## Phosphorylation sites in Arabidopsis thaliana tot3-2 (MAP4K4) mutant and Col-0 seedlings grown at 28 °C

TOT3 (TARGET OF TEMPERATURE3, also called MAP4K4) is a membrane-localized protein kinase that regulates thermomorphogenesis, the elongation growth plants show at mildly warm temperatures. It acts partly through brassinosteroid signalling. Seedlings of the wild-type accession Col-0 and of the T-DNA insertion mutant tot3-2 were grown for 3 days at 28 °C in short days and harvested at the end of the third night. Phosphopeptides from whole-seedling extracts were enriched on Ti-IMAC beads before label-free measurement.

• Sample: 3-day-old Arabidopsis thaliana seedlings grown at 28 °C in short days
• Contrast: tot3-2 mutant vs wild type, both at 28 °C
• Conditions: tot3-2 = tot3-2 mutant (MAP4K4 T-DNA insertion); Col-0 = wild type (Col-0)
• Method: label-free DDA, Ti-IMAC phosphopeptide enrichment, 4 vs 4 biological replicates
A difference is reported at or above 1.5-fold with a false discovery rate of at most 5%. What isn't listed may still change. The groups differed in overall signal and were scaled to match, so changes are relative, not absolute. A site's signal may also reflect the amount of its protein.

Of 2509 phosphorylation sites compared, 1 was higher and 1 lower in “tot3-2” than in “Col-0”.

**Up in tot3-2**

| gene name | residue | accession | description | fold | consistent replicates |
| --- | --- | --- | --- | --- | --- |
| PCK1 | S62 | Q9T074 | Phosphoenolpyruvate carboxykinase (ATP) 1 | 2.3x | 4/4 |

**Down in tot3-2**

| symbol | residue | accession | protein name | fold | consistent replicates |
| --- | --- | --- | --- | --- | --- |
| At4g10730 | S514 | AT4G10730 | Protein kinase superfamily protein | 1.8x | 4/4 |

Two sites passed the test between the mutant and wild type. The site that drops in tot3-2 lies on a protein kinase, which could fit a kinase cascade downstream of TOT3. Changes are at the level of phosphopeptide intensity and were not corrected for the amount of each protein.